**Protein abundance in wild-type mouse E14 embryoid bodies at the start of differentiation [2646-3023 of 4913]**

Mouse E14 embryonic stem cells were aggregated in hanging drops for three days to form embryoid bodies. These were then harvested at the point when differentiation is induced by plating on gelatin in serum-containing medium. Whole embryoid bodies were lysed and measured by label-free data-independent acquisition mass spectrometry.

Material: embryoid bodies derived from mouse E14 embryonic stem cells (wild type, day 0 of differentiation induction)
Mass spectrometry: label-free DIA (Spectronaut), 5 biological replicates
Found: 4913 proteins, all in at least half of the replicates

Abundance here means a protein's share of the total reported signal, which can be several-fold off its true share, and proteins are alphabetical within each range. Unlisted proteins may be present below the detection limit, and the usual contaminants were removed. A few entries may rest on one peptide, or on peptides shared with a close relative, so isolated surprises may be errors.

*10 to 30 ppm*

Abcg2
Abi1
Adprs
Aen
Afg3l1
Afm
Ajuba
Ak1
Ak6
Aldh16a1
Aldh1b1
Aldh3a2
Aldh6a1
Anapc5
Ap1s1
Ap3m1
Apeh
Apip
Appl1
Arhgap17
Arl8b
Armc1
Armc6
Asf1a
Ate1
Atp2b1
Atp6ap1
Atp6ap2
Atxn2
Babam1
Babam2
Bag4
Bcam
Bcap31
Bckdk
Bcl2l13
Brd2
Brd3
Brox
Bud23
Cactin
Cadm1
Capn1
Casc3
Ccdc171
Ccdc22
Ccna2
Ccnk
Cdc40
Cdca7l
Cenpe
Cetn2
Cetn3
Cfl2
Chd1
Chd8
Cks2
Clint1
Clpb
Clptm1
Clybl
Cmc1
Cnot11
Cnpy4
Coasy
Coprs
Cox20
Creld2
Cryz
Cryzl1
Csk
Ctc1
Ctcf
Ctdp1
Ctsa
Cuedc2
Cul4a
Cul7
Cwf19l1
Dap3
Dbr1
Dcaf1
Dck
Dcp1a
Dcun1d5
Ddah1
Ddx41
Ddx52
Deptor
Derl1
Dhps
Dhrs7b
Dhx8
Dido1
Dppa2
E2f4
Eaf1
Eefsec
Ehmt2
Eif1a
Eif2d
Eif4e2
Elavl2
Elovl1
Emc4
Endog
Eno3
Esf1
Esyt1
Etnk1
Exoc3
Exosc1
Fads1
Fam114a2
Fam210a
Fanci
Fiz1
Fkbp11
Fndc3a
FRRS1
Fsaf1
Fstl1
Fxn
Fxyd6
Fyttd1
Gab1
Gatb
Gatd1
Gfpt1
Gga2
Git1
Gldc
Glrx
Gmppa
Gnb1
Golt1b
Grpel2
Gss
Gtf2a2
Gtf2b
Hacd3
Hccs
Hddc2
Hectd1
Hexim1
Hgh1
Hip1
Hp1bp3
Hspa1b/Hspa1a
Hspa1l
Htra2
Ing5
Ino80
Ints4
Ints5
Ints9
Ipo8
Jmjd6
Jup
Kdm2b
Kdm5b
Kif4
Kpna6
Lactb2
Lamtor2
Lims1
Llgl1
Lpcat1
Lpcat3
Lrrc57
Lsm14a
Lsm14b
Lzic
Mad1l1
Maoa
Map4k4
Mcrip1
Mdk
Mecr
Mettl16
Mettl26
Mettl3
Mettl5
Mien1
Minpp1
Mkrn1
Mkrn2
Mlh1
Mphosph6
Mrgbp
Mrpl13
Mrpl16
Mrpl34
Mrpl43
Mrpl46
Mrps21
Mrps22
Mrps30
Mrps31
Mrps9
Msi1
Mvp
Myh11
Myo1b
Myo1c
Naxd
Ndufa5
Ndufa8
Ndufab1
Ndufb9
Ndufc2
Ndufs4
Ndufs7
Nectin2
Nelfcd
Nemf
Nfatc2ip
Nfya
Nhlrc2
Nipsnap2
Nme7
Nrf1
Nub1
Nudt3
Nxt1
Ociad1
Ogfr
Orc4
Ostc
Otx2
P4ha1
Paip1
Pak4
Pan2
Papola
Pcbp3
Pccb
Pcid2
Pcyt1a
Pcyt2
Pdhx
Pdlim7
Phf6
Pias1
Pigs
Pip4p1
Pisd
Pkhd1l1
Plaat3
Plcg1
Pld3
Plin2
Plod1
Plod3
Pls3
Pmf1
Pmm2
Pnpo
Polr1b
Pom121
Pop4
Ppil4
Ppp6c
Ppt1
Prkar2a
Prkdc
Psmf1
Ptk2
Ptpn23
Q3UPC7, Uncharacterized protein KIAA0825 homolog
Q91V76, Ester hydrolase C11orf54 homolog
Rab35
Rab4a
Rab4b
Rab5b
Rabggtb
Rabif
Rabl6
Rars2
Rbm22
Rbm27
Rbm4b
Rbm7
Rdh11
Rnf220
Rprd1a
Rragc
Rras
Rwdd1
Rwdd4
Sall1
Sar1a
Sars2
Sbno1
Scamp3
Scoc
Sdhc
Sdk2
Sec63
Setd3
Sh3bgrl
Slc16a3
Slc27a4
Slc35f2
Smarca1
Sms
Smyd3
Snx18
Spats2
Spout1
Srek1
Srfbp1
Srxn1
Stag2
Stat3
Stn1
Strbp
Stx3
Stx5
Surf4
Tamm41
Tbc1d10b
Tbl2
Tefm
Terf1
Timm9
Tlr13
Tmed4
Tmem165
Tmem209
Tmem214
Tmem256
Tmem70
Tpm2
Tpx2
Trappc2
Tsen15
Tst
Ttc27
Tulp3
Tut1
Txlna
Txn2
Ube2r2
Ublcp1
Ubp1
Ubxn4
Ung
Uqcc3
Usp19
Usp8
Utp11
Vamp4
Vkorc1l1
Vps4a
Vrk3
Washc1
Wasl
Wdr26
Wdr4
Wdr55
Wdr73
Wdr76
Wtap
Xpot
Yeats4
Yme1l1
Yrdc
Ythdc1
Zc3h14
Zfand6
Zfr
Zmym4
Znf281
Znfx1
Znhit6
Zwilch
Zzef1